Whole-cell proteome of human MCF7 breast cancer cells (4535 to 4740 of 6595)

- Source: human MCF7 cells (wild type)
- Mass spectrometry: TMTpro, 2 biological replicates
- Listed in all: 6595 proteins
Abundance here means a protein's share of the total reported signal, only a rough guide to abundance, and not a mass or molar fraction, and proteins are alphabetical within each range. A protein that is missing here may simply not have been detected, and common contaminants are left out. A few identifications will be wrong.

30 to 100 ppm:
- ARHGEF10 – Rho guanine nucleotide exchange factor 10
- ASDURF – ASNSD1 upstream open reading frame protein
- ATP7A – Copper-transporting ATPase 1
- B4GALT1 – Beta-1,4-galactosyltransferase 1
- BAK1 – Bcl-2 homologous antagonist/killer
- BET1 – BET1 homolog
- BRMS1 – Breast cancer metastasis-suppressor 1
- BRPF3 – Bromodomain and PHD finger-containing protein 3
- BSDC1 – BSD domain-containing protein 1
- C1orf43 – Protein C1orf43
- CDC26 – Anaphase-promoting complex subunit CDC26
- CDK13 – Cyclin-dependent kinase 13
- CENPX – Centromere protein X
- CEP78 – Centrosomal protein of 78 kDa
- CHD1 – Chromodomain-helicase-DNA-binding protein 1
- CHML – Rab proteins geranylgeranyltransferase component A 2
- CUX1 – Homeobox protein cut-like 1
- DCTN5 – Dynactin subunit 5
- DMXL1 – DmX-like protein 1
- DNAJB6 – DnaJ homolog subfamily B member 6
- DSN1 – Kinetochore-associated protein DSN1 homolog
- DUS1L – tRNA-dihydrouridine(16/17) synthase [NAD(P)(+)]-like
- EXOG – Nuclease EXOG, mitochondrial
- EYA3 – Protein phosphatase EYA3
- EZH2 – Histone-lysine N-methyltransferase EZH2
- FBXL18 – F-box/LRR-repeat protein 18
- FRMD6 – FERM domain-containing protein 6
- GALNS – N-acetylgalactosamine-6-sulfatase
- GGA3 – ADP-ribosylation factor-binding protein GGA3
- HINT3 – Adenosine 5'-monophosphoramidase HINT3
- HUS1 – Checkpoint protein HUS1
- IFT80 – Intraflagellar transport protein 80 homolog
- IRF2 – Interferon regulatory factor 2
- ITGB5 – Integrin beta-5
- JMJD1C – Probable JmjC domain-containing histone demethylation protein 2C
- KDM4B – Lysine-specific demethylase 4B
- KIAA2013 – Uncharacterized protein KIAA2013
- LATS1 – Serine/threonine-protein kinase LATS1
- LIN54 – Protein lin-54 homolog
- MAP4K4 – Mitogen-activated protein kinase kinase kinase kinase 4
- MAPKAPK3 – MAP kinase-activated protein kinase 3
- MASTL – Serine/threonine-protein kinase greatwall
- MBLAC2 – Acyl-coenzyme A thioesterase MBLAC2
- MCRS1 – Microspherule protein 1
- NCK2 – Cytoplasmic protein NCK2
- NECTIN2 – Nectin-2
- NKTR – NK-tumor recognition protein
- NOM1 – Nucleolar MIF4G domain-containing protein 1
- NOP16 – Nucleolar protein 16
- NRCAM – Neuronal cell adhesion molecule
- NTAQ1 – Protein N-terminal glutamine amidohydrolase
- NUBPL – Iron-sulfur cluster transfer protein NUBPL
- PAXIP1 – PAX-interacting protein 1
- PDLIM3 – PDZ and LIM domain protein 3
- PHKG2 – Phosphorylase b kinase gamma catalytic chain, liver/testis isoform
- PIAS2 – E3 SUMO-protein ligase PIAS2
- PIAS4 – E3 SUMO-protein ligase PIAS4
- PLGRKT – Plasminogen receptor (KT)
- PSMG3 – Proteasome assembly chaperone 3
- PYURF – Protein preY, mitochondrial
- RAB30 – Ras-related protein Rab-30
- RAD1 – Cell cycle checkpoint protein RAD1
- SCRN2 – Secernin-2
- SETX – Probable helicase senataxin
- SGK3 – Serine/threonine-protein kinase Sgk3
- SLC12A9 – Solute carrier family 12 member 9
- SP1 – Transcription factor Sp1
- SSR4 – Translocon-associated protein subunit delta
- TANC2 – Protein TANC2
- TBL1XR1 – F-box-like/WD repeat-containing protein TBL1XR1
- TDG – G/T mismatch-specific thymine DNA glycosylase
- TMEM33 – Transmembrane protein 33
- TP53I11 – Tumor protein p53-inducible protein 11
- TRMT12 – tRNA wybutosine-synthesizing protein 2 homolog
- TTC7A – Tetratricopeptide repeat protein 7A
- VAV3 – Guanine nucleotide exchange factor VAV3
- WDR74 – WD repeat-containing protein 74
- ZC2HC1A – Zinc finger C2HC domain-containing protein 1A
- ZC3H13 – Zinc finger CCCH domain-containing protein 13
- ZDHHC17 – Palmitoyltransferase ZDHHC17
- ZDHHC5 – Palmitoyltransferase ZDHHC5
- ZFYVE1 – Zinc finger FYVE domain-containing protein 1
- ZHX2 – Zinc fingers and homeoboxes protein 2
- ZYG11B – Protein zyg-11 homolog B

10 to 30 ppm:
- ABCC4 – ATP-binding cassette sub-family C member 4
- ABHD14B – Putative protein-lysine deacylase ABHD14B
- ACTR8 – Actin-related protein 8
- ADD1 – Alpha-adducin
- ANKRD44 – Serine/threonine-protein phosphatase 6 regulatory ankyrin repeat subunit B
- ANKRD46 – Ankyrin repeat domain-containing protein 46
- ATG9A – Autophagy-related protein 9A
- BAD – Bcl2-associated agonist of cell death
- BTBD1 – BTB/POZ domain-containing protein 1
- C1orf122 – Uncharacterized protein C1orf122
- CAMK1 – Calcium/calmodulin-dependent protein kinase type 1
- CBL – E3 ubiquitin-protein ligase CBL
- CCNB1 – G2/mitotic-specific cyclin-B1
- CCND1 – G1/S-specific cyclin-D1
- CCS – Copper chaperone for superoxide dismutase
- CDC45 – Cell division control protein 45 homolog
- CENPQ – Centromere protein Q
- CENPU – Centromere protein U
- CFAP298 – Cilia- and flagella-associated protein 298
- CHEK1 – Serine/threonine-protein kinase Chk1
- CHMP5 – Charged multivesicular body protein 5
- CHN1 – N-chimaerin
- CLDND1 – Claudin domain-containing protein 1
- CLEC16A – Protein CLEC16A
- CNOT6L – CCR4-NOT transcription complex subunit 6-like
- COMTD1 – Catechol O-methyltransferase domain-containing protein 1
- CRACR2A – EF-hand calcium-binding domain-containing protein 4B
- CTBS – Di-N-acetylchitobiase
- CTNND2 – Catenin delta-2
- CYB5R4 – Cytochrome b5 reductase 4
- DNMT3A – DNA (cytosine-5)-methyltransferase 3A
- EFNB1 – Ephrin-B1
- EMB – Embigin
- ENDOG – Endonuclease G, mitochondrial
- FAM107B – Protein FAM107B
- FANCL – E3 ubiquitin-protein ligase FANCL
- FOXA1 – Hepatocyte nuclear factor 3-alpha
- GALC – Galactocerebrosidase
- GCLM – Glutamate--cysteine ligase regulatory subunit
- GOLPH3L – Golgi phosphoprotein 3-like
- GTF2H3 – General transcription factor IIH subunit 3
- HERC5 – E3 ISG15--protein ligase HERC5
- HSD17B7 – 3-keto-steroid reductase/17-beta-hydroxysteroid dehydrogenase 7
- ITSN1 – Intersectin-1
- LAMTOR2 – Ragulator complex protein LAMTOR2
- LIN9 – Protein lin-9 homolog
- LRRFIP2 – Leucine-rich repeat flightless-interacting protein 2
- MAPRE2 – Microtubule-associated protein RP/EB family member 2
- MARCKS – Myristoylated alanine-rich C-kinase substrate
- MARVELD2 – MARVEL domain-containing protein 2
- MED8 – Mediator of RNA polymerase II transcription subunit 8
- MFAP1 – Microfibrillar-associated protein 1
- MGAT4B – Alpha-1,3-mannosyl-glycoprotein 4-beta-N-acetylglucosaminyltransferase B
- MON1B – Vacuolar fusion protein MON1 homolog B
- MRPL38 – Large ribosomal subunit protein mL38
- MRPS33 – Small ribosomal subunit protein mS33
- NAA30 – N-alpha-acetyltransferase 30
- NAA40 – N-alpha-acetyltransferase 40
- NADSYN1 – Glutamine-dependent NAD(+) synthetase
- NOL8 – Nucleolar protein 8
- PAPOLG – Poly(A) polymerase gamma
- PARL – Presenilin-associated rhomboid-like protein, mitochondrial
- PDIA5 – Protein disulfide-isomerase A5
- PDK1 – [Pyruvate dehydrogenase (acetyl-transferring)] kinase isozyme 1, mitochondrial
- PIK3CA – Phosphatidylinositol 4,5-bisphosphate 3-kinase catalytic subunit alpha isoform
- PLA2G15 – Lysosomal phospholipase A and acyltransferase
- PLEKHM2 – Pleckstrin homology domain-containing family M member 2
- PPP4R2 – Serine/threonine-protein phosphatase 4 regulatory subunit 2
- PRKRIP1 – PRKR-interacting protein 1
- PWWP2A – PWWP domain-containing protein 2A
- RAB6D – Ras-related protein Rab-6D
- RANBP10 – Ran-binding protein 10
- RBIS – Ribosomal biogenesis factor
- REEP3 – Receptor expression-enhancing protein 3
- REEP4 – Receptor expression-enhancing protein 4
- REST – RE1-silencing transcription factor
- RHOC – Rho-related GTP-binding protein RhoC
- RHOT1 – Mitochondrial Rho GTPase 1
- RILPL1 – RILP-like protein 1
- RIOX1 – Ribosomal oxygenase 1
- RNASEH2C – Ribonuclease H2 subunit C
- RNF123 – E3 ubiquitin-protein ligase RNF123
- SC5D – Lathosterol oxidase
- SETD1A – Histone-lysine N-methyltransferase SETD1A
- SFXN5 – Sideroflexin-5
- SHROOM3 – Protein Shroom3
- SLC29A1 – Equilibrative nucleoside transporter 1
- SORL1 – Sortilin-related receptor
- SPAG7 – Sperm-associated antigen 7
- SPDL1 – Protein Spindly
- SSU72 – RNA polymerase II subunit A C-terminal domain phosphatase SSU72
- STK38L – Serine/threonine-protein kinase 38-like
- SZRD1 – SUZ RNA-binding domain-containing
- TAF3 – Transcription initiation factor TFIID subunit 3
- TBC1D17 – TBC1 domain family member 17
- TBCK – TBC domain-containing protein kinase-like protein
- TDP1 – Tyrosyl-DNA phosphodiesterase 1
- THTPA – Thiamine-triphosphatase
- TIMM17B – Mitochondrial import inner membrane translocase subunit Tim17-B
- TMEM68 – DGAT1/2-independent enzyme synthesizing storage lipids
- TMOD2 – Tropomodulin-2
- TOR1AIP2 – Torsin-1A-interacting protein 2
- TRAFD1 – TRAF-type zinc finger domain-containing protein 1
- TRAM1 – Translocating chain-associated membrane protein 1
- TRANK1 – TPR and ankyrin repeat-containing protein 1
- TRIM56 – E3 ubiquitin-protein ligase TRIM56
- TRMT61A – tRNA (adenine(58)-N(1))-methyltransferase catalytic subunit TRMT61A
- TSPYL1 – Testis-specific Y-encoded-like protein 1
- TUBGCP4 – Gamma-tubulin complex component 4
- TUBGCP6 – Gamma-tubulin complex component 6
- TVP23C – Golgi apparatus membrane protein TVP23 homolog C
- UCHL3 – Ubiquitin carboxyl-terminal hydrolase isozyme L3
- VPS35L – VPS35 endosomal protein-sorting factor-like
- WASHC3 – WASH complex subunit 3
- WDR59 – GATOR2 complex protein WDR59
- WDSUB1 – WD repeat, SAM and U-box domain-containing protein 1
- WDTC1 – WD and tetratricopeptide repeats protein 1
- YBEY – Endoribonuclease YbeY
- ZBTB10 – Zinc finger and BTB domain-containing protein 10
- ZC3HAV1L – Zinc finger CCCH-type antiviral protein 1-like
- ZDHHC20 – Palmitoyltransferase ZDHHC20
- ZFYVE19 – Abscission/NoCut checkpoint regulator